# GFP-FIP200 interactors in human Flp-In T-REx 293 cells grown in complete medium

FIP200 (encoded by RB1CC1) is the large scaffold subunit of the ULK1 complex, which starts autophagosome formation. Human Flp-In T-REx 293 cells were induced with doxycycline to express either GFP-tagged FIP200 or GFP alone. Tagged proteins were then purified from cells in complete medium with GFP-Trap beads, so that proteins co-purifying with FIP200 can be told apart from those binding GFP or the beads.

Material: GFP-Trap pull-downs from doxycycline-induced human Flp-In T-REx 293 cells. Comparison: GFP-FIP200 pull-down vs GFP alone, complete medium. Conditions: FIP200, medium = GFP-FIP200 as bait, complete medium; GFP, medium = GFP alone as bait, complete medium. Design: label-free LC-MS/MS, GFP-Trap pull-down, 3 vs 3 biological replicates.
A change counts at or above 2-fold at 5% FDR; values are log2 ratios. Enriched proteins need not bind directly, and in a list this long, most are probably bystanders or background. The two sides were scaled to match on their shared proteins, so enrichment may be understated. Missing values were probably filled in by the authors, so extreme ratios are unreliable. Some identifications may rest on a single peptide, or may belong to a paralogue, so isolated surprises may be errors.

Of 636 proteins tested, 168 were enriched.

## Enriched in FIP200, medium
* ATG13 Autophagy-related protein 13 [+9.5]
* RPA2 Replication protein A 32 kDa subunit [+8.8]
* RB1CC1 RB1-inducible coiled-coil protein 1 [+8.7]
* ATG101 Autophagy-related protein 101 [+8.7]
* RPA1 Replication protein A 70 kDa DNA-binding subunit [+8.3]
* TP53BP1 TP53-binding protein 1 [+8.3]
* ULK1 Serine/threonine-protein kinase ULK1 [+8.1]
* SSBP1 Single-stranded DNA-binding protein, mitochondrial [+8.0]
* SAFB Scaffold attachment factor B1 [+7.3]
* TBK1 Serine/threonine-protein kinase TBK1 [+7.1]
* PCM1 Pericentriolar material 1 protein [+7.1]
* TNRC6A Trinucleotide repeat-containing gene 6A protein [+7.0]
* HERC2 E3 ubiquitin-protein ligase HERC2 [+6.9]
* ATP2A2 Sarcoplasmic/endoplasmic reticulum calcium ATPase 2 [+6.7]
* RPN1 Dolichyl-diphosphooligosaccharide--protein glycosyltransferase subunit 1 [+6.2]
* RPN2 Dolichyl-diphosphooligosaccharide--protein glycosyltransferase subunit 2 [+6.2]
* RBMX RNA-binding motif protein, X chromosome [+6.1]
* TMPO Lamina-associated polypeptide 2, isoform alpha [+6.1]
* TMF1 TATA element modulatory factor [+6.0]
* TRIM27 Zinc finger protein RFP [+6.0]
* PEX14 Peroxisomal membrane protein PEX14 [+5.9]
* NBR1 Next to BRCA1 gene 1 protein [+5.9]
* HACD3 Very-long-chain (3R)-3-hydroxyacyl-CoA dehydratase 3 [+5.8]
* SAFB2 Scaffold attachment factor B2 [+5.7]
* TRA2B Transformer-2 protein homolog beta [+5.7]
* ATG16L1 Autophagy-related protein 16-1 [+5.6]
* AGO2 Protein argonaute-2 [+5.6]
* RPA3 Replication protein A 14 kDa subunit [+5.6]
* YTHDC1 YTH domain-containing protein 1 [+5.6]
* ULK2 Serine/threonine-protein kinase ULK2 [+5.4]
* TBKBP1 TANK-binding kinase 1-binding protein 1 [+5.4]
* CKAP4 Cytoskeleton-associated protein 4 [+5.3]
* SRSF9 Serine/arginine-rich splicing factor 9 [+5.1]
* RPS9 Small ribosomal subunit protein uS4 [+5.1]
* CCPG1 Cell cycle progression protein 1 [+5.0]
* DDOST Dolichyl-diphosphooligosaccharide--protein glycosyltransferase 48 kDa subunit [+5.0]
* TNRC6B Trinucleotide repeat-containing gene 6B protein [+5.0]
* ATG5 Autophagy protein 5 [+4.9]
* HSBP1 Heat shock factor-binding protein 1 [+4.9]
* BANF1 Barrier-to-autointegration factor [+4.9]
* RPL3 Large ribosomal subunit protein uL3 [+4.7]
* LAS1L Ribosomal biogenesis protein LAS1L [+4.7]
* RPL13A Large ribosomal subunit protein uL13 [+4.5]
* KRT18 Keratin, type I cytoskeletal 18 [+4.4]
* ERLIN2 Erlin-2 [+4.4]
* SCAMP3 Secretory carrier-associated membrane protein 3 [+4.4]
* HM13 Signal peptide peptidase [+4.4]
* EMD Emerin [+4.2]
* WDR18 WD repeat-containing protein 18 [+4.1]
* NUFIP2 FMR1-interacting protein NUFIP2 [+4.1]
* TRA2A Transformer-2 protein homolog alpha [+4.0]
* IRS4 Insulin receptor substrate 4 [+4.0]
* SMCR8 Guanine nucleotide exchange protein SMCR8 [+4.0]
* YBX1 Y-box-binding protein 1 [+4.0]
* RPS23 Small ribosomal subunit protein uS12 [+4.0]
* MTMR4 Phosphatidylinositol-3,5-bisphosphate 3-phosphatase MTMR4 [+3.9]
* ENTR1 Endosome-associated-trafficking regulator 1 [+3.9]
* FAF2 FAS-associated factor 2 [+3.9]
* TMEM43 Transmembrane protein 43 [+3.8]
* RPL14 Large ribosomal subunit protein eL14 [+3.7]
* SRSF10 Serine/arginine-rich splicing factor 10 [+3.6]
* CLTC Clathrin heavy chain 1 [+3.6]
* MLEC Malectin [+3.6]
* ATXN2L Ataxin-2-like protein [+3.6]
* VRK3 Serine/threonine-protein kinase VRK3 [+3.6]
* LBR Delta(14)-sterol reductase LBR [+3.5]
* DHCR7 7-dehydrocholesterol reductase [+3.5]
* VAPB Vesicle-associated membrane protein-associated protein B/C [+3.5]
* HNRNPUL1 Heterogeneous nuclear ribonucleoprotein U-like protein 1 [+3.4]
* SEC61A1 Protein transport protein Sec61 subunit alpha isoform 1 [+3.4]
* HNRNPC Heterogeneous nuclear ribonucleoproteins C1/C2 [+3.4]
* EMC1 ER membrane protein complex subunit 1 [+3.4]
* ETAA1 Ewing's tumor-associated antigen 1 [+3.3]
* RPL7 Large ribosomal subunit protein uL30 [+3.3]
* LONP2 Lon protease homolog 2, peroxisomal [+3.3]
* TWNK Twinkle mtDNA helicase [+3.3]
* CEP131 Centrosomal protein of 131 kDa [+3.3]
* ANKRD26 Ankyrin repeat domain-containing protein 26 [+3.2]
* TM9SF3 Transmembrane 9 superfamily member 3 [+3.2]
* DYNLL1 Dynein light chain 1, cytoplasmic [+3.2]
* LARP1 La-related protein 1 [+3.2]
* VAPA Vesicle-associated membrane protein-associated protein A [+3.2]
* RPL28 Large ribosomal subunit protein eL28 [+3.1]
* SEC63 Translocation protein SEC63 homolog [+3.1]
* WDR41 WD repeat-containing protein 41 [+3.1]
* RPL30 Large ribosomal subunit protein eL30 [+3.1]
* LIG3 DNA ligase 3 [+3.1]
* RPL21 Large ribosomal subunit protein eL21 [+3.1]
* IGF2BP3 Insulin-like growth factor 2 mRNA-binding protein 3 [+3.1]
* SSR4 Translocon-associated protein subunit delta [+3.1]
* SLFN11 Schlafen family member 11 [+3.0]
* KRT19 Keratin, type I cytoskeletal 19 [+3.0]
* UPF1 Regulator of nonsense transcripts 1 [+3.0]
* RPL17 Large ribosomal subunit protein uL22 [+2.9]
* MIB1 E3 ubiquitin-protein ligase MIB1 [+2.9]
* GARRE1 Granule associated Rac and RHOG effector protein 1 [+2.9]
* RPL13 Large ribosomal subunit protein eL13 [+2.9]
* SRSF7 Serine/arginine-rich splicing factor 7 [+2.8]
* NEURL4 Neuralized-like protein 4 [+2.8]
* SEC22B Vesicle-trafficking protein SEC22b [+2.8]
* RPS27L Ribosomal protein eS27-like [+2.8]
* ZMPSTE24 CAAX prenyl protease 1 homolog [+2.8]
* TMEM33 Transmembrane protein 33 [+2.7]
* PGRMC1 Membrane-associated progesterone receptor component 1 [+2.7]
* RPL7A Large ribosomal subunit protein eL8 [+2.7]
* LMAN1 Protein ERGIC-53 [+2.6]
* MOV10 Helicase MOV-10 [+2.6]
* C9orf72 Guanine nucleotide exchange factor C9orf72 [+2.6]
* ZCCHC3 Zinc finger CCHC domain-containing protein 3 [+2.6]
* HSD17B12 Very-long-chain 3-oxoacyl-CoA reductase [+2.6]
* HNRNPU Heterogeneous nuclear ribonucleoprotein U [+2.6]
* STT3A Dolichyl-diphosphooligosaccharide--protein glycosyltransferase subunit STT3A [+2.6]
* PTPN1 Tyrosine-protein phosphatase non-receptor type 1 [+2.6]
* CCDC47 PAT complex subunit CCDC47 [+2.6]
* PABPC1 Polyadenylate-binding protein 1 [+2.5]
* RPL4 Large ribosomal subunit protein uL4 [+2.5]
* GNPAT Dihydroxyacetone phosphate acyltransferase [+2.5]
* CCDC138 Coiled-coil domain-containing protein 138 [+2.5]
* RPS6 Small ribosomal subunit protein eS6 [+2.5]
* TECR Very-long-chain enoyl-CoA reductase [+2.4]
* YTHDF2 YTH domain-containing family protein 2 [+2.3]
* PABPC4 Polyadenylate-binding protein 4 [+2.3]
* HSP90AA1 Heat shock protein HSP 90-alpha [+2.3]
* CIAPIN1 Anamorsin [+2.3]
* UFL1 E3 UFM1-protein ligase 1 [+2.3]
* KTN1 Kinectin [+2.2]
* CANX Calnexin [+2.2]
* RPL37A/RPL37AP8 Large ribosomal subunit protein eL43 [+2.2]
* SNRPA1 U2 small nuclear ribonucleoprotein A' [+2.2]
* BRK1 Protein BRICK1 [+2.2]
* OSBPL8 Oxysterol-binding protein-related protein 8 [+2.2]
* DAD1 Dolichyl-diphosphooligosaccharide--protein glycosyltransferase subunit DAD1 [+2.2]
* LMAN2 Vesicular integral-membrane protein VIP36 [+2.2]
* SCFD1 Sec1 family domain-containing protein 1 [+2.1]
* DHCR24 Delta(24)-sterol reductase [+2.1]
* RPLP1 Large ribosomal subunit protein P1 [+2.1]
* RBM14 RNA-binding protein 14 [+2.1]
* NOMO2/NOMO1/NOMO3 BOS complex subunit NOMO2 [+2.0]
* LARS1 Leucine--tRNA ligase, cytoplasmic [+2.0]
* FKBP8 Peptidyl-prolyl cis-trans isomerase FKBP8 [+2.0]
* INA Alpha-internexin [+1.9]
* PSMD3 26S proteasome non-ATPase regulatory subunit 3 [+1.9]
* EMC2 ER membrane protein complex subunit 2 [+1.9]
* AZI2 5-azacytidine-induced protein 2 [+1.8]
* IARS1 Isoleucine--tRNA ligase, cytoplasmic [+1.8]
* VCP Transitional endoplasmic reticulum ATPase [+1.8]
* CLPTM1 Putative lipid scramblase CLPTM1 [+1.7]
* PTRH2 Peptidyl-tRNA hydrolase 2, mitochondrial [+1.7]
* PIGS GPI-anchor transamidase component PIGS [+1.7]
* DPM1 Dolichol-phosphate mannosyltransferase subunit 1 [+1.7]
* EBP 3-beta-hydroxysteroid-Delta(8),Delta(7)-isomerase [+1.7]
* BBS4 BBSome complex member BBS4 [+1.6]
* OFD1 Centriole and centriolar satellite protein OFD1 [+1.6]
* MDN1 Midasin [+1.6]
* SSR3 Translocon-associated protein subunit gamma [+1.6]
* SURF4 Surfeit locus protein 4 [+1.6]
* PARP1 Poly [ADP-ribose] polymerase 1 [+1.6]
* APC Adenomatous polyposis coli protein [+1.5]
* ATP13A1 Endoplasmic reticulum transmembrane helix translocase [+1.4]
* USP28 Ubiquitin carboxyl-terminal hydrolase 28 [+1.4]
* PIGT GPI-anchor transamidase component PIGT [+1.3]
* SEC11A Signal peptidase complex catalytic subunit SEC11A [+1.3]
* SMC1A Structural maintenance of chromosomes protein 1A [+1.3]
* ATP5F1C ATP synthase F(1) complex subunit gamma, mitochondrial [+1.3]
* DDRGK1 DDRGK domain-containing protein 1 [+1.3]
* PSMC3 26S proteasome regulatory subunit 6A [+1.3]
* RPS3A Small ribosomal subunit protein eS1 [+1.3]
* RPL27A Large ribosomal subunit protein uL15 [+1.1]

Among the most enriched are the bait's own complex partners ATG13, ATG101 and ULK1; ATG16L1, the autophagy receptor NBR1 and the kinase TBK1 are also enriched. All three subunits of the single-stranded DNA-binding RPA complex and several ER membrane proteins, such as ATP2A2 and the oligosaccharyltransferase subunits RPN1 and RPN2, are also enriched. A pull-down cannot show whether these contacts are direct, and abundant membrane proteins are sometimes captured nonspecifically.